## PGPEP1 Pyroglutamyl-peptidase I, Sus scrofa

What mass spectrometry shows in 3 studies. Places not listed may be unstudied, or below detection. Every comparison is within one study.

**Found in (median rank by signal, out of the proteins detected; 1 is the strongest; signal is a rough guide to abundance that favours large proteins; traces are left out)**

pancreatic ductal organoids	#2000 of 8300 (1 study)
liver	#2700 of 5600 (1 study)
kidney	#2200 of 3300 (1 study)